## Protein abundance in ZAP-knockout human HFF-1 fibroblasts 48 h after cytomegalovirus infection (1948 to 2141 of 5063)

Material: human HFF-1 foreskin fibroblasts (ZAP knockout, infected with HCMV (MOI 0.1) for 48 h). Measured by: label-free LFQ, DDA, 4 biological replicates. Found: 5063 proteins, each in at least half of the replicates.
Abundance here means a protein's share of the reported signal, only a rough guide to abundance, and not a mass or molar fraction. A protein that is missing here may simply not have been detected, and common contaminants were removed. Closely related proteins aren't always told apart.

PWP1 (Periodic tryptophan protein 1 homolog) [Q13610]: 57 ppm; LGALS3BP (Galectin-3-binding protein) [Q08380]: 57 ppm; CLUH (Clustered mitochondria protein homolog) [O75153]: 57 ppm; EIF1 (Eukaryotic translation initiation factor 1) [P41567]: 57 ppm; TOR1A (Torsin-1A) [O14656]: 57 ppm; CDC73 (Parafibromin) [Q6P1J9]: 57 ppm; PAFAH1B3 (Platelet-activating factor acetylhydrolase IB subunit alpha1) [Q15102]: 57 ppm; SAMD9 (Sterile alpha motif domain-containing protein 9) [Q5K651]: 56 ppm.
KIF23 (Kinesin-like protein KIF23) [Q02241]: 56 ppm; ACP2 (Lysosomal acid phosphatase) [P11117]: 56 ppm; CSRP2 (Cysteine and glycine-rich protein 2) [Q16527]: 56 ppm; STAT6 (Signal transducer and activator of transcription 6) [P42226]: 56 ppm; RELA (Transcription factor p65) [Q04206]: 56 ppm; ARHGEF1 (Rho guanine nucleotide exchange factor 1) [Q92888]: 56 ppm; GOSR2 (Golgi SNAP receptor complex member 2) [O14653]: 56 ppm; ELMO2 (Engulfment and cell motility protein 2) [Q96JJ3]: 56 ppm.
ATXN2 (Ataxin-2) [Q99700]: 56 ppm; NLN (Neurolysin, mitochondrial) [Q9BYT8]: 56 ppm; REXO2 (Oligoribonuclease, mitochondrial) [Q9Y3B8]: 56 ppm; PRKCA (Protein kinase C alpha type) [P17252]: 56 ppm; NOLC1 (Nucleolar and coiled-body phosphoprotein 1) [Q14978]: 56 ppm; LUC7L3 (Luc7-like protein 3) [O95232]: 55 ppm; RIC8A (Chaperone Ric-8A) [Q9NPQ8]: 55 ppm; ATAD1 (Outer mitochondrial transmembrane helix translocase) [Q8NBU5]: 55 ppm.
SERPINB8 (Serpin B8) [P50452]: 55 ppm; EMC2 (ER membrane protein complex subunit 2) [Q15006]: 55 ppm; TBCB (Tubulin-folding cofactor B) [Q99426]: 55 ppm; PREB (Guanine nucleotide-exchange factor SEC12) [Q9HCU5]: 55 ppm; DDX3Y (ATP-dependent RNA helicase DDX3Y) [O15523]: 55 ppm; DHX29 (ATP-dependent RNA helicase DHX29) [Q7Z478]: 55 ppm; UCHL5 (Ubiquitin carboxyl-terminal hydrolase isozyme L5) [Q9Y5K5]: 55 ppm; MRPL1 (Large ribosomal subunit protein uL1m) [Q9BYD6]: 55 ppm.
TRA2A (Transformer-2 protein homolog alpha) [Q13595]: 55 ppm; TMX2 (Thioredoxin-related transmembrane protein 2) [Q9Y320]: 55 ppm; SPTLC2 (Serine palmitoyltransferase 2) [O15270]: 55 ppm; OSBPL8 (Oxysterol-binding protein-related protein 8) [Q9BZF1]: 55 ppm; DHX36 (ATP-dependent DNA/RNA helicase DHX36) [Q9H2U1]: 55 ppm; POLR2H (DNA-directed RNA polymerases I, II, and III subunit RPABC3) [P52434]: 55 ppm; DERL1 (Derlin-1) [Q9BUN8]: 55 ppm; RNF40 (E3 ubiquitin-protein ligase BRE1B) [O75150]: 55 ppm.
XPO7 (Exportin-7) [Q9UIA9]: 55 ppm; IFI35 (Interferon-induced 35 kDa protein) [P80217]: 54 ppm; PODXL (Podocalyxin) [O00592]: 54 ppm; NDUFA2 (NADH dehydrogenase [ubiquinone] 1 alpha subcomplex subunit 2) [O43678]: 54 ppm; UMPS (Uridine 5'-monophosphate synthase) [P11172]: 54 ppm; GTPBP1 (GTP-binding protein 1) [O00178]: 54 ppm; STRN (Striatin) [O43815]: 54 ppm; RPS29 (Small ribosomal subunit protein uS14) [P62273]: 54 ppm.
NDUFS5 (NADH dehydrogenase [ubiquinone] iron-sulfur protein 5) [O43920]: 54 ppm; EIF2B4 (Translation initiation factor eIF2B subunit delta) [Q9UI10]: 54 ppm; MRPL44 (Large ribosomal subunit protein mL44) [Q9H9J2]: 54 ppm; ATP2C1 (Calcium-transporting ATPase type 2C member 1) [P98194]: 54 ppm; POGLUT1 (Protein O-glucosyltransferase 1) [Q8NBL1]: 54 ppm; ANKLE2 (Ankyrin repeat and LEM domain-containing protein 2) [Q86XL3]: 54 ppm; ACACA (Acetyl-CoA carboxylase 1) [Q13085]: 54 ppm; MRPL9 (Large ribosomal subunit protein bL9m) [Q9BYD2]: 54 ppm.
EIF2B2 (Translation initiation factor eIF2B subunit beta) [P49770]: 54 ppm; NXF1 (Nuclear RNA export factor 1) [Q9UBU9]: 54 ppm; BST2 (Bone marrow stromal antigen 2) [Q10589]: 54 ppm; SRC (Proto-oncogene tyrosine-protein kinase Src) [P12931]: 54 ppm; PCYT1A (Choline-phosphate cytidylyltransferase A) [P49585]: 54 ppm; SP110 (Sp110 nuclear body protein) [Q9HB58]: 53 ppm; SUMO1 (Small ubiquitin-related modifier 1) [P63165]: 53 ppm; IPO8 (Importin-8) [O15397]: 53 ppm.
NAE1 (NEDD8-activating enzyme E1 regulatory subunit) [Q13564]: 53 ppm; CLCC1 (Chloride channel CLIC-like protein 1) [Q96S66]: 53 ppm; SAR1B (Small COPII coat GTPase SAR1B) [Q9Y6B6]: 53 ppm; ARPC1A (Actin-related protein 2/3 complex subunit 1A) [Q92747]: 53 ppm; ADAM10 (Disintegrin and metalloproteinase domain-containing protein 10) [O14672]: 53 ppm; TRNT1 (CCA tRNA nucleotidyltransferase 1, mitochondrial) [Q96Q11]: 53 ppm; L1CAM (Neural cell adhesion molecule L1) [P32004]: 53 ppm; DDX39A (ATP-dependent RNA helicase DDX39A) [O00148]: 53 ppm.
NIPSNAP3A (Protein NipSnap homolog 3A) [Q9UFN0]: 53 ppm; WBP11 (WW domain-binding protein 11) [Q9Y2W2]: 53 ppm; GAR1 (H/ACA ribonucleoprotein complex subunit 1) [Q9NY12]: 53 ppm; PDP1 ([Pyruvate dehydrogenase [acetyl-transferring]]-phosphatase 1, mitochondrial) [Q9P0J1]: 53 ppm; TMEM263 (Transmembrane protein 263) [Q8WUH6]: 53 ppm; YTHDF2 (YTH domain-containing family protein 2) [Q9Y5A9]: 53 ppm; SH3GLB1 (Endophilin-B1) [Q9Y371]: 53 ppm; CRABP2 (Cellular retinoic acid-binding protein 2) [P29373]: 53 ppm.
PRP4K (Serine/threonine-protein kinase PRP4 homolog) [Q13523]: 53 ppm; KPNA3 (Importin subunit alpha-4) [O00505]: 53 ppm; UBXN1 (UBX domain-containing protein 1) [Q04323]: 52 ppm; LAMTOR3 (Ragulator complex protein LAMTOR3) [Q9UHA4]: 52 ppm; SYNJ2BP (Synaptojanin-2-binding protein) [P57105]: 52 ppm; CUL4A (Cullin-4A) [Q13619]: 52 ppm; CEMIP2 (Cell surface hyaluronidase CEMIP2) [Q9UHN6]: 52 ppm; HAT1 (Histone acetyltransferase type B catalytic subunit) [O14929]: 52 ppm.
PWP2 (Periodic tryptophan protein 2 homolog) [Q15269]: 52 ppm; HIP1 (Huntingtin-interacting protein 1) [O00291]: 52 ppm; PYCARD (Apoptosis-associated speck-like protein containing a CARD) [Q9ULZ3]: 52 ppm; ITGA1 (Integrin alpha-1) [P56199]: 52 ppm; MCU (Calcium uniporter protein, mitochondrial) [Q8NE86]: 52 ppm; NUP35 (Nucleoporin NUP35) [Q8NFH5]: 52 ppm; WDR82 (WD repeat-containing protein 82) [Q6UXN9]: 52 ppm; SELENOM (Selenoprotein M) [Q8WWX9]: 52 ppm.
UBLCP1 (Ubiquitin-like domain-containing CTD phosphatase 1) [Q8WVY7]: 52 ppm; FYCO1 (FYVE and coiled-coil domain-containing protein 1) [Q9BQS8]: 51 ppm; ARFGAP1 (ADP-ribosylation factor GTPase-activating protein 1) [Q8N6T3]: 51 ppm; CDIPT (CDP-diacylglycerol--inositol 3-phosphatidyltransferase) [O14735]: 51 ppm; CC2D1A (Coiled-coil and C2 domain-containing protein 1A) [Q6P1N0]: 51 ppm; ARSB (Arylsulfatase B) [P15848]: 51 ppm; NMES1 (Normal mucosa of esophagus-specific gene 1 protein) [Q9C002]: 51 ppm; AKR7A2 (Aflatoxin B1 aldehyde reductase member 2) [O43488]: 51 ppm.
RBM26 (RNA-binding protein 26) [Q5T8P6]: 51 ppm; PLPBP (Pyridoxal phosphate homeostasis protein) [O94903]: 51 ppm; RBM17 (Splicing factor 45) [Q96I25]: 51 ppm; SNRPB2 (U2 small nuclear ribonucleoprotein B'') [P08579]: 51 ppm; NHLRC2 (NHL repeat-containing protein 2) [Q8NBF2]: 51 ppm; TMF1 (TATA element modulatory factor) [P82094]: 51 ppm; PPP2R5D (Serine/threonine-protein phosphatase 2A 56 kDa regulatory subunit delta isoform) [Q14738]: 51 ppm; TMEM63A (Mechanosensitive cation channel TMEM63A) [O94886]: 51 ppm.
WDR44 (WD repeat-containing protein 44) [Q5JSH3]: 51 ppm; ECM1 (Extracellular matrix protein 1) [Q16610]: 51 ppm; MRTO4 (mRNA turnover protein 4 homolog) [Q9UKD2]: 51 ppm; CPSF1 (Cleavage and polyadenylation specificity factor subunit 1) [Q10570]: 51 ppm; HSPA13 (Heat shock 70 kDa protein 13) [P48723]: 51 ppm; CPT2 (Carnitine O-palmitoyltransferase 2, mitochondrial) [P23786]: 51 ppm; TSN (Translin) [Q15631]: 51 ppm; MMUT (Methylmalonyl-CoA mutase, mitochondrial) [P22033]: 51 ppm.
BMS1 (Ribosome biogenesis protein BMS1 homolog) [Q14692]: 51 ppm; NUDCD1 (NudC domain-containing protein 1) [Q96RS6]: 51 ppm; VPS35L (VPS35 endosomal protein-sorting factor-like) [Q7Z3J2]: 51 ppm; TBCD (Tubulin-specific chaperone D) [Q9BTW9]: 50 ppm; RPP30 (Ribonuclease P protein subunit p30) [P78346]: 50 ppm; NXN (Nucleoredoxin) [Q6DKJ4]: 50 ppm; GIPC1 (PDZ domain-containing protein GIPC1) [O14908]: 50 ppm; MYL9 (Myosin regulatory light polypeptide 9) [P24844]: 50 ppm.
PUM1 (Pumilio homolog 1) [Q14671]: 50 ppm; KIF2A (Kinesin-like protein KIF2A) [O00139]: 50 ppm; PTER (N-acetyltaurine hydrolase) [Q96BW5]: 50 ppm; SKIC8 (Superkiller complex protein 8) [Q9GZS3]: 50 ppm; IDH3G (Isocitrate dehydrogenase [NAD] subunit gamma, mitochondrial) [P51553]: 50 ppm; HSD17B11 (Estradiol 17-beta-dehydrogenase 11) [Q8NBQ5]: 50 ppm; RBPMS (RNA-binding protein with multiple splicing) [Q93062]: 50 ppm; ACAD11 (Acyl-CoA dehydrogenase family member 11) [Q709F0]: 50 ppm.
SLC2A1 (Solute carrier family 2, facilitated glucose transporter member 1) [P11166]: 50 ppm; RFC5 (Replication factor C subunit 5) [P40937]: 50 ppm; NUFIP2 (FMR1-interacting protein NUFIP2) [Q7Z417]: 50 ppm; QKI (KH domain-containing RNA-binding protein QKI) [Q96PU8]: 50 ppm; PNPLA6 (Patatin-like phospholipase domain-containing protein 6) [Q8IY17]: 50 ppm; HMGA2 (High mobility group protein HMGI-C) [P52926]: 50 ppm; DPP7 (Dipeptidyl peptidase 2) [Q9UHL4]: 50 ppm; GPX7 (Glutathione peroxidase 7) [Q96SL4]: 50 ppm.
WDR12 (Ribosome biogenesis protein WDR12) [Q9GZL7]: 50 ppm; ENDOD1 (Endonuclease domain-containing 1 protein) [O94919]: 50 ppm; FAH (Fumarylacetoacetase) [P16930]: 50 ppm; CHID1 (Chitinase domain-containing protein 1) [Q9BWS9]: 50 ppm; NIT2 (Omega-amidase NIT2) [Q9NQR4]: 49 ppm; TAF15 (TATA-binding protein-associated factor 2N) [Q92804]: 49 ppm; PIN1 (Peptidyl-prolyl cis-trans isomerase NIMA-interacting 1) [Q13526]: 49 ppm; COL4A2 (Collagen alpha-2(IV) chain) [P08572]: 49 ppm.
DDX47 (Probable ATP-dependent RNA helicase DDX47) [Q9H0S4]: 49 ppm; RPL7L1 (Ribosomal protein uL30-like) [Q6DKI1]: 49 ppm; RND3 (Rho-related GTP-binding protein RhoE) [P61587]: 49 ppm; COL5A1 (Collagen alpha-1(V) chain) [P20908]: 49 ppm; RPS4Y1 (Small ribosomal subunit protein eS4, Y isoform 1) [P22090]: 49 ppm; MACROH2A2 (Core histone macro-H2A.2) [Q9P0M6]: 49 ppm; RAE1 (mRNA export factor RAE1) [P78406]: 49 ppm; DNAJA3 (DnaJ homolog subfamily A member 3, mitochondrial) [Q96EY1]: 49 ppm.
CEBPZ (CCAAT/enhancer-binding protein zeta) [Q03701]: 49 ppm; RASA1 (Ras GTPase-activating protein 1) [P20936]: 49 ppm; JPT2 (Jupiter microtubule associated homolog 2) [Q9H910]: 49 ppm; APP (Amyloid-beta precursor protein) [P05067]: 49 ppm; GAPVD1 (GTPase-activating protein and VPS9 domain-containing protein 1) [Q14C86]: 49 ppm; TRIM22 (E3 ubiquitin-protein ligase TRIM22) [Q8IYM9]: 48 ppm; ZNF326 (DBIRD complex subunit ZNF326) [Q5BKZ1]: 48 ppm; BCAS2 (Pre-mRNA-splicing factor SPF27) [O75934]: 48 ppm.
DCTN4 (Dynactin subunit 4) [Q9UJW0]: 48 ppm; CTBP1 (C-terminal-binding protein 1) [Q13363]: 48 ppm; CYRIB (CYFIP-related Rac1 interactor B) [Q9NUQ9]: 48 ppm; MRPL11 (Large ribosomal subunit protein uL11m) [Q9Y3B7]: 48 ppm; ADD3 (Gamma-adducin) [Q9UEY8]: 48 ppm; SLC35E1 (Solute carrier family 35 member E1) [Q96K37]: 48 ppm; COPS7A (COP9 signalosome complex subunit 7a) [Q9UBW8]: 48 ppm; SCAMP1 (Secretory carrier-associated membrane protein 1) [O15126]: 48 ppm.
NECTIN2 (Nectin-2) [Q92692]: 48 ppm; TPX2 (Targeting protein for Xklp2) [Q9ULW0]: 48 ppm; PPM1F (Protein phosphatase 1F) [P49593]: 48 ppm; BRD4 (Bromodomain-containing protein 4) [O60885]: 47 ppm; EIF1AX/EIF1AY (Eukaryotic translation initiation factor 1A, X-chromosomal) [P47813]: 47 ppm; FAHD2A/FAHD2B (Oxaloacetate tautomerase FAHD2A, mitochondrial) [Q96GK7]: 47 ppm; SLC9A1 (Sodium/hydrogen exchanger 1) [P19634]: 47 ppm; NUP88 (Nuclear pore complex protein Nup88) [Q99567]: 47 ppm.
SKIC3 (Superkiller complex protein 3) [Q6PGP7]: 47 ppm; LBR (Delta(14)-sterol reductase LBR) [Q14739]: 47 ppm; PRKAA1 (5'-AMP-activated protein kinase catalytic subunit alpha-1) [Q13131]: 47 ppm; CD2AP (CD2-associated protein) [Q9Y5K6]: 47 ppm; SLC25A20 (Mitochondrial carnitine/acylcarnitine carrier protein) [O43772]: 47 ppm; STXBP1 (Syntaxin-binding protein 1) [P61764]: 47 ppm; GOLGA5 (Golgin subfamily A member 5) [Q8TBA6]: 47 ppm; LEMD3 (Inner nuclear membrane protein Man1) [Q9Y2U8]: 47 ppm.
NDUFA5 (NADH dehydrogenase [ubiquinone] 1 alpha subcomplex subunit 5) [Q16718]: 47 ppm; TFIP11 (Tuftelin-interacting protein 11) [Q9UBB9]: 47 ppm.